Title: pdxH – Pyridoxine/pyridoxamine 5'-phosphate oxidase, Proteus mirabilis

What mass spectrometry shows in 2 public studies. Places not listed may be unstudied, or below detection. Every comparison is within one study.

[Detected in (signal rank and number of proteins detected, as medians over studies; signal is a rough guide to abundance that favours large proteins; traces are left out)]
* biofilm (Proteus mirabilis with Escherichia coli with Enterococcus faecalis) | rank 1800 of 5700 (1 study)
* cultured cells | rank 970 of 1700 (1 study)
* biofilm (Proteus mirabilis with Escherichia coli) | rank 1700 of 5300 (1 study)
* biofilm (Proteus mirabilis with Enterococcus faecalis) | rank 1700 of 5000 (1 study)